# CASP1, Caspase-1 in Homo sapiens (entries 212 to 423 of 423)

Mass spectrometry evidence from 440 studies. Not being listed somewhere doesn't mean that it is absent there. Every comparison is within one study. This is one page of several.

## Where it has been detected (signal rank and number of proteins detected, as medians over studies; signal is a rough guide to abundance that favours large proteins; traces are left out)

  QH cells  #2200 of 3500 (1 study)
  HGEK-16 gingival keratinocytes (Homo sapiens with Aggregatibacter actinomycetemcomitans)  #2100 of 3300 (1 study)
  SKM-1 cells  #2800 of 6000 (1 study)
  metastatic pancreatic ductal adenocarcinoma tumor  #3100 of 7000 (1 study)
  DAOY cells  #2800 of 5900 (2 studies, 2500 to 3200)
  tumor pericytes  #2800 of 5600 (1 study)
  left ventricle  #2900 of 6200 (3 studies, 2900 to 4600)
  PLB-985 cells  #2800 of 5900 (1 study)
  urothelial tumoroids  #2300 of 3800 (1 study)
  dermal fibroblasts  #2900 of 6100 (4 studies, 1800 to 3500)
  low-density neutrophils  #2100 of 3200 (1 study)
  HL-60 cells  #2900 of 5800 (2 studies, 2600 to 3100)
  SQ20B cells  #2100 of 3200 (1 study)
  cultured adipocytes  #2900 of 6000 (1 study)
  glioblastoma tumor  #2100 of 3100 (1 study)
  liver endothelial cells  #3500 of 8400 (1 study)
  HGEK-16 gingival keratinocytes  #2100 of 3100 (1 study)
  urinary bladder  #2600 of 4600 (1 study)
  kidney  #2600 of 4600 (2 studies, 1000 to 4100)
  RPMI-8226 cells  #3000 of 6200 (2 studies, 1500 to 4500)
  placenta barrier model  #3200 of 7000 (1 study)
  placental villi  #2200 of 3200 (1 study)
  giant cell tumor of bone cells  #3200 of 7000 (1 study)
  SK-MEL-2 cells  #3100 of 6600 (1 study)
  olfactory mucosa  #2300 of 3300 (1 study)
  1321N1 cells  #4100 of 11000 (1 study)
  SNU-423 cells  #3200 of 6600 (1 study)
  HFF-1 cells (Homo sapiens with Human betaherpesvirus 5)  #2900 of 5100 (1 study)
  HFFF2 cells  #3300 of 6700 (1 study)
  synovial fibroblasts  #3100 of 6000 (1 study)
  colon organoids  #3500 of 7500 (1 study)
  NALM-6 cells  #3700 of 8100 (1 study)
  glioblastoma cells  #3400 of 6800 (4 studies, 880 to 5100)
  osteoblasts  #3500 of 7100 (1 study)
  limbal epithelial stem cells  #2600 of 4100 (1 study)
  TEX cells  #3400 of 6800 (1 study)
  GAMG cells  #3500 of 7000 (2 studies, 3300 to 3700)
  aortic endothelial cells  #4000 of 8600 (1 study)
  lung endothelial cells  #3900 of 8500 (1 study)
  pancreatic stellate cells  #2800 of 4200 (1 study)
  ovarian carcinoma  #2900 of 4400 (1 study)
  endothelial colony forming cells  #4000 of 8300 (1 study)
  MUTZ-3 cells  #2800 of 4200 (1 study)
  blood outgrowth endothelial cells  #4000 of 8300 (1 study)
  HEL cells  #3300 of 5500 (1 study)
  cardiac endothelial cells  #4000 of 8400 (1 study)
  MDA-MB-231-LM2 cells  #3300 of 5600 (1 study)
  fibroblasts (Homo sapiens with Murine respirovirus)  #3900 of 7300 (1 study)
  fibroblasts  #3900 of 7300 (1 study)
  valve interstitial cells  #4000 of 7600 (1 study)
  EGI-1 cells  #3500 of 5800 (1 study)
  luminal progenitor cells  #3500 of 5800 (1 study)
  Ramos cells  #3800 of 6700 (2 studies, 3500 to 4100)
  hTERT RPE-1 cells  #4100 of 7800 (2 studies, 3900 to 4400)
  MOLT-4 cells  #3700 of 6100 (1 study)
  thoracic aorta  #3900 of 6800 (1 study)
  liver sinusoidal endothelial cells  #3900 of 6800 (1 study)
  dermal microvascular endothelial cells  #3800 of 6500 (1 study)
  MIA PaCa-2 cells  #3600 of 5900 (2 studies, 3200 to 4100)
  transplanted colon organoids  #3200 of 4700 (1 study)
  ME-1 cells  #3700 of 5800 (1 study)
  NCI-H929 cells  #4500 of 8500 (1 study)
  foreskin fibroblasts  #4200 of 7200 (1 study)
  MD55A3 cells  #4400 of 7700 (1 study)
  primary hepatocytes  #3700 of 5400 (2 studies, 3300 to 4000)
  BT-474 cells  #3700 of 5600 (1 study)
  medulloblastoma  #4300 of 7200 (1 study)
  HFFF2 cells (Homo sapiens with Human betaherpesvirus 5)  #4200 of 6800 (1 study)
  brain endothelial cells  #4600 of 8500 (1 study)
  right atrium  #3700 of 5300 (1 study)
  kidney tubulointerstitium  #4200 of 6800 (1 study)
  pancreatic neuroendocrine neoplasm  #4300 of 7000 (1 study)
  fibroblasts (Homo sapiens with human cytomegalovirus)  #4200 of 6600 (1 study)
  Ewing sarcoma cells  #4400 of 7300 (1 study)
  LM2 cells  #4400 of 7100 (1 study)
  HFFF-TERT fibroblasts (Homo sapiens with Human betaherpesvirus 5)  #4600 of 7800 (1 study)
  exocrine pancreas  #4300 of 6700 (1 study)
  1BR3-hTERT cells  #4600 of 7400 (1 study)
  SET-2 cells  #4100 of 5900 (1 study)
  HUVEC  #5200 of 8900 (2 studies, 4400 to 6000)
  osteosarcoma cells  #4600 of 7100 (1 study)
  HCT116 cells  #5800 of 11000 (1 study)
  Huh7 cells  #5800 of 11000 (1 study)
  cancer cell lines  #4900 of 7300 (1 study)
  SK-N-BE(2) cells  #5100 of 7600 (1 study)
  KBM-7 cells  #5100 of 7500 (1 study)
  renal proximal tubular epithelial cells  #5200 of 7500 (1 study)
  lentoid bodies  #5700 of 8700 (1 study)
  HT-1080 cells  #5800 of 8900 (1 study)
  SU.86.86 cells  #5500 of 7900 (1 study)
  HEK293 cells  #6900 of 11000 (1 study)

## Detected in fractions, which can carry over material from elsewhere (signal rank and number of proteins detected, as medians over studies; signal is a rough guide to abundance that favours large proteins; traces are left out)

  neutrophils, cytosol  #440 of 1500 (1 study)
  KG-1a cells, SMA-resistant membranes  #770 of 2700 (1 study)
  IMR-90 cells, insoluble fraction  #2000 of 7300 (1 study)

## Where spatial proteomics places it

  cytosol  SGBS preadipocytes, THP-1 cells
  cytosol, including cytoskeleton  U251 cells
  cytoplasm  liver

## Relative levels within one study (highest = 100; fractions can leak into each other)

  thyroid cancer cells 100, pleura cancer cell lines 98, haematopoietic and lymphoid cancer cell lines 82, upper aerodigestive tract cancer cell lines 69, down to soft tissue cancer cell lines 10
  HCC70 cells 100, HCC1187 cells 86, HCC1937 cells 40, HCC1569 cells 39, down to SK-BR-3 cells 24
  MDA-MB-468 cells 100, MDA-MB-231 cells 35, HCC1937 cells 28, HCC2157 cells 26, down to MDA-MB-453 cells 22
  Kupffer cells 100, liver sinusoidal endothelial cells 5, hepatic stellate cells 3, hepatocytes 2
  Mono-Mac-6 cells 100, KG-1a cells 99, OCI-AML3 cells 79, MM1 cells 77, down to Kasumi-1 cells 3
  SK-MEL-3 cells 100, G-361 cells 29, RPMI-7951 cells 19, SK-MEL-1 cells 10, down to SH-4 cells 2
  TALL-104 cells 100, SUP-B15 cells 81, CCRF-SB cells 61, NALL-1 cells 53, down to MOLT-17 cells 12
  KYSE-270 cells 100, SU.86.86 cells 10
  SNU-387 cells 100, SNU-182 cells 21, PH5CH hepatocytes 11, HepG2 cells 3
  A431 cells 100, SK-MEL-2 cells 65, BLM cells 19
  SNU-387 cells 100, PH5CM-LTb1 cells 26, PH5CH-LTm cells 25, SNU-182 cells 21, down to HepG2 cells 3

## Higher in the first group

  human 1BR3-hTERT immortalized fibroblasts; 6 Gy irradiation (48 h) vs untreated, in PBRM1 knockout cells: 1.8x (n=2)
  human A431 epidermoid carcinoma cells; gefitinib (48 h) vs untreated, both with control siRNA: 1.6x (n=3)
  human A431 epidermoid carcinoma cells; gefitinib (48 h) vs untreated, both with BCL6 siRNA: 1.6x (n=3)
  human A549 cells; influenza A virus infection (18 h) vs mock: 2.6x (n=3)
  human A549 lung epithelial cells carrying an ISG15-promoter Renilla reporter (AIR cells); wild-type IFN-beta 10x vs mock: quantified only in WT IFNb 10x (n=3)
  human A549 lung epithelial cells carrying an ISG15-promoter Renilla reporter (AIR cells); IFN-beta deltaS13 1x vs mock: quantified only in dS13 IFNb 1x (n=3)
  human A549 lung epithelial cells carrying an ISG15-promoter Renilla reporter (AIR cells); IFN-beta deltaS13 10x vs mock: quantified only in dS13 IFNb 10x (n=3)
  ascending colon biopsies from pediatric patients; Crohn's disease affected area vs control: 2.9x (n=32)
  ascending colon biopsies from pediatric patients; ulcerative colitis affected area vs control: 2.2x (n=30)
  human ASC/TERT1 adipose-derived mesenchymal stem cells carrying an empty vector; osteogenic induction for 14 days vs growth medium (day 0), mock control cells: 1.7x (n=3)
  human ASC/TERT1 adipose-derived mesenchymal stem cells carrying a control shRNA vector; osteogenic induction for 14 days vs growth medium (day 0), control shRNA cells: 1.6x (n=3)
  human blood outgrowth endothelial cells grown in culture; interferon gamma vs untreated: 4.4x (n=3)
  cultured human brain endothelial cells; interferon gamma vs untreated: 6.1x (n=3)
  human Caco-2 cells; TNFa-mix vs untreated: quantified only in TNFa-mix (n=6)
  human Calu-3 lung adenocarcinoma cells; ancestral SARS-CoV-2 (3 days) vs UV-inactivated ancestral virus: 1.9x (n=3)
  human Calu-3 lung adenocarcinoma cells; ancestral SARS-CoV-2 (3 days) vs not infected: 2x (n=3)
  human Calu-3 lung adenocarcinoma cells; alpha variant SARS-CoV-2 (3 days) vs not infected: 1.7x (n=3)
  human Calu-3 lung adenocarcinoma cells; ancestral SARS-CoV-2 (7 days) vs UV-inactivated ancestral virus: 2x (n=3); this study has 2 more such comparisons
  chronically stimulated human primary CD8+ T cells expanded in culture; TWS119 (7 µmol/L) vs DMSO: 2x (n=3)
  colorectal cancer patient-derived organoid cells expanded in culture; interferon gamma (600 ng/ml, 48 h) vs DMSO vehicle control: 12x (n=3)
  adipocytes differentiated in culture from stromal vascular fraction cells of human subcutaneous adipose tissue; rosiglitazone vs solvent control: 2.7x (n=7)
  pan-cytokeratin-positive keratinocytes laser-microdissected from FFPE skin biopsies of people; toxic epidermal necrolysis vs healthy skin: 1.8x (n=5)
  microdissected parenchymal regions of pancreas from pancreatic ductal adenocarcinoma patients; neoplastic parenchyma vs histologically healthy acinar parenchyma: 1.9x (n=9)
  human HCC827 lung adenocarcinoma cells; gefitinib-resistant HCC827/GR vs parental HCC827: 5.3x (n=3)
  human HFF-1 foreskin fibroblasts; HCMV infection (48 h) vs mock, in ZAP knockout cells: 2.6x (n=4)
  human HL-60 clone 15 cells; sodium butyrate (0.5 mM, 5 days) vs undifferentiated: 1.9x (n=4)
  human HL-60 clone 15 cells; sodium butyrate plus IL-5 (5 days) vs undifferentiated: 2.1x (n=4)
  cultured human umbilical vein endothelial cells; interferon gamma vs untreated: 4.3x (n=3)
  NP-40-soluble fraction of human IMR90 lung fibroblasts; replicative senescent vs proliferative: 1.5x (n=4)
  proliferative early-passage human IMR90 lung fibroblasts; serum starvation (0.01% FBS, 1 day) vs complete medium: 2.4x (n=3)
  infrarenal abdominal aorta tissue from human adults; aneurysm tissue without thrombus vs control aorta: 4.9x (n=5)
  intestinal biopsies (ileum or colon) from newly diagnosed, treatment-naive patients and healthy controls; Crohn's disease vs healthy control: 1.8x (n=67)
  small extracellular vesicles from the supernatant of human iPSC-derived astrocytes; TNFα and IL-1β stimulation (7 days) vs unstimulated: quantified only in TNFα+IL-1β D7 (n=5)
  small extracellular vesicles from the supernatant of human iPSC-derived astrocytes; TNFα and IL-1β stimulation (14 days) vs unstimulated: quantified only in TNFα+IL-1β D14 (n=5)
  human induced pluripotent stem cells differentiated into keratinocytes in culture; passage 0 vs day 17 of differentiation: 2x (n=5)
  macrophages differentiated from human induced pluripotent stem cells; IFNγ plus LPS (48 h) vs untreated: 2x (n=3)
  macrophages differentiated from human induced pluripotent stem cells; IFNγ plus LPS vs IL-4 (48 h): 3.2x (n=3)
  human jejunal enteroids derived from adult stem cells; basal-out suspension culture vs Matrigel culture, both in differentiation medium for 6 days: 43x (n=4)
  human jejunal enteroids derived from adult stem cells; apical-out suspension culture vs Matrigel culture, both in differentiation medium for 6 days: 29x (n=4)
  human JMSU1 bladder cancer cells; erdafitinib-resistant vs parental: 2.4x (n=3)
  formalin-fixed paraffin-embedded liver tissue from patients with hepatocellular carcinoma; lymphocyte-rich hepatocellular carcinoma vs adjacent normal tissue: 2x (n=13)
  RIPA-soluble protein fraction of human liver tissue; severe alcohol-related hepatitis vs healthy liver: 2.3x (n=11)
  liver tissue of adults; autoimmune hepatitis vs metabolic dysfunction-associated steatotic liver disease: 1.6x (n=15)
  human MD55A3 melanoma cells; IFNγ (250 U/ml, 48 h) vs untreated: 11x (n=2)
  human MDA-MB-231 triple-negative breast cancer cells; cisplatin-resistant vs cisplatin-sensitive: 1.9x (n=3)
  human MDA-MB-231 breast cancer cells; palbociclib (7 days) vs DMSO, in serum-containing medium: 2.3x (n=2)
  human MDA-MB-231 breast cancer cells; palbociclib (7 days) vs DMSO, serum-free medium for the last 24 h: 2x (n=3)
  human NCI-H1944 lung adenocarcinoma cells; IFN-γ (24 h) vs no IFN-γ, both with negative control siRNA: 2.1x (n=3)
  human NCI-H1944 lung adenocarcinoma cells; IFN-γ (48 h) vs no IFN-γ, both with negative control siRNA: 2.1x (n=3)
  human NCI-H1944 lung adenocarcinoma cells; IFN-γ (24 h) vs no IFN-γ, both with PTP4A1 siRNA: 1.8x (n=3)
  human NCI-H1944 lung adenocarcinoma cells; IFN-γ (48 h) vs no IFN-γ, both with PTP4A1 siRNA: 1.8x (n=3)
  human N/TERT keratinocytes grown on fibronectin-coated dishes for 96 h; HPV8 E7 expression vs empty vector: 2.1x (n=6)
  laser-microdissected cells from formalin-fixed prostate tissue of a patient with signet ring cell carcinoma; signet ring carcinoma cells vs non-cancerous epithelial cells: 2.4x (n=3)
  human RC-K8 lymphoma cell clones; ZNF217 knockout vs wild type: 7.3x (n=4)
  human ReNcell neural stem cells differentiated into neurons; day 3 vs day 0 of neuronal induction, 2D culture: 1.6x (n=2)
  human ReNcell neural stem cells differentiated into neurons; day 8 vs day 0 of neuronal induction, 2D culture: 2.8x (n=2)
  human ReNcell neural stem cells differentiated into neurons; day 18 vs day 0 of neuronal induction, 2D culture: 2x (n=2)
  human SH-SY5Y neuroblastoma cells; differentiation for 10 days vs undifferentiated, wild type: quantified only in WT differentiated 10 (n=3)
  human SK-HEP-1 hepatocellular carcinoma cells; 3D culture vs 2D culture: 2.7x (n=4)
  sonicate fluid from arthroplasty components removed at revision surgery from people; periprosthetic joint infection vs non-infectious arthroplasty failure: 3.2x (n=24)
  human THP-1 monocytic cells; LPS (100 ng/ml, 24 h) vs untreated: 1.8x (n=3)
  PMA-differentiated human THP-1 macrophages; heat-inactivated MVA (12 h) vs mock-infected (12 h): 1.5x (n=2)
  PMA-differentiated human THP-1 macrophages; M1-like polarization (IFN-gamma + LPS) vs M0 macrophages: 1.9x (n=3)

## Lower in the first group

  primary B cells isolated from human peripheral blood and cultured; EBV infection (2 days) vs uninfected: 1.4x (n=3)
  primary B cells isolated from human peripheral blood and cultured; EBV infection (4 days) vs uninfected: 1.5x (n=3)
  primary B cells isolated from human peripheral blood and cultured; EBV infection (28 days) vs uninfected: 1.7x (n=3)
  sorted CD14++CD16- classical blood monocytes of adults; ARDS vs healthy control: 2.6x (n=4)
  human BT-549 breast cancer cells vs human MCF-10A breast epithelial cells; BT-549 triple-negative breast cancer cells vs non-tumorigenic MCF-10A cells: 16x (n=9)
  primary chronic lymphocytic leukemia B cells from peripheral blood of patients, cultured ex vivo; 48 h after BCR stimulation vs before stimulation: 1.7x (n=6)
  colorectal carcinoma tissue vs colorectal adenoma tissue; colorectal cancer vs adenoma: 1.8x (n=30)
  esophageal biopsies from humans; Barrett's esophagus vs normal esophagus: 29x (n=5)
  human HT-1080 cells; PSTK knockout vs wild type, both treated with BSO: 1.5x (n=5)
  human induced pluripotent stem cells 201B7 vs human dermal fibroblasts HDF1388 in culture; iPSC 201B7 vs parental dermal fibroblasts: quantified only in Fibroblasts (n=3)
  human K029A melanoma cells; pitavastatin (24 h) vs DMSO, in BRAF-inhibitor resistant cells: 1.5x (n=3)
  human K029A melanoma cells; chronic BRAF-inhibitor resistant vs parental, both DMSO-treated: 14x (n=3)
  monocyte-derived myeloid cells from healthy human blood donors vs monocytes from healthy human blood donors; M1 macrophages vs monocytes: 1.6x (n=3)
  monocyte-derived myeloid cells from healthy human blood donors vs monocytes from healthy human blood donors; M2 macrophages vs monocytes: 2.5x (n=3)
  human macrophages cultured on type I collagen; M2a vs M1 polarization, both in 2D culture: 2.6x (n=2)
  human MCF10A cells; TGF-β1 (10 days) vs untreated: 1.4x (n=2)
  human MDA-MB-231 breast cancer cells vs human MCF-10A breast epithelial cells; MDA-MB-231 triple-negative breast cancer cells vs non-tumorigenic MCF-10A cells: 22x (n=9)
  WHO grade I meningioma tumour tissue from patients; formalin-fixed paraffin-embedded vs fresh frozen preservation: 1.6x (n=8)
  human RWPE-1 benign prostate epithelial cells; KSFM vs MEM culture medium in RWPE-1 cells: 2x (n=3)
  formalin-fixed paraffin-embedded soft tissue sarcoma tumours from patients; synovial sarcoma vs undifferentiated pleomorphic sarcoma: 1.9x (n=8)
  sputum of people with cystic fibrosis; ELX/TEZ/IVA treatment vs baseline before treatment: 1.7x (n=23)
  human SUM159 breast cancer cells; MZ1-resistant vs parental: 5.6x (n=4)
  in vitro stimulated primary human T cells; chronic vs acute stimulation at day 6: 2.9x (n=3)
  in vitro stimulated primary human T cells; chronic vs acute stimulation at day 8: 5.9x (n=3)
  human THP-1 cells; Semliki Forest virus infection vs mock: 1.6x (n=4)
  PMA-differentiated human THP-1 macrophages vs human THP-1 cells; PMA-differentiated M0 macrophages vs undifferentiated THP-1 monocytes: 2x (n=3)

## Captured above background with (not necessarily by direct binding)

  streptavidin pull-downs from human NB4 promyelocytic leukemia cells differentiated with ATRA for 7 days; BirA-KINDLIN3 vs wild type, both with biotin: 4.2x (n=3)
  streptavidin pull-downs from human NB4 promyelocytic leukemia cells differentiated with ATRA for 7 days; BirA-KINDLIN3 vs wild type, both without added biotin: 2.7x (n=3)
  streptavidin pull-downs from human cells with doxycycline-induced NRAS Q61R expression after 14 days of senescence induction; 673A-Ald probe pull-down vs DMSO no-probe control: quantified only in 673A-Ald probe (n=4)

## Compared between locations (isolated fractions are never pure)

  archival FFPE triple-negative breast cancer tissue, laser-microdissected cellular neighborhoods; immune-enriched vs tumor-enriched cellular neighborhood: 2x higher (n=4)
  Homo sapiens; cancer-associated fibroblasts vs cancer cell lines: 32x higher (n=3)
  FACS-sorted T cell populations from peripheral blood of healthy adult volunteers; MAIT cells vs non-MAIT CD3+ T cells: 2.5x higher (n=3)
  FACS-sorted T cell populations from peripheral blood of healthy adult volunteers; MAIT cells vs non-MAIT CD8+ T cells: 2.9x higher (n=3)
  Homo sapiens CD4+ T cells; nucleus vs cytosol, resting cells: 3.2x lower (n=3)
  Homo sapiens CD4+ T cells; membrane/organelle fraction vs cytosol, resting cells: 3.4x lower (n=3)
  Homo sapiens; CD8+ T cells vs B cells: 2.1x higher (n=4)
  Homo sapiens; immortalized HCMEC/D3 cells vs primary HBMVEC: 2.1x higher (n=3)
  Homo sapiens; low-density vs normal-density neutrophils, both from G-CSF-treated donors: 5.6x lower (n=6)
  Homo sapiens; monocytes vs CD8+ T cells: 2.9x higher (n=4)
  Homo sapiens; whole adipose tissue vs stromal vascular fraction: 1.6x lower (n=7)

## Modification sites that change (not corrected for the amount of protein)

  S149 phosphorylation (P29466): human cardiac myocytes (HCM) in culture; 10% serum (10 min) vs untreated: 2.8x higher (n=4)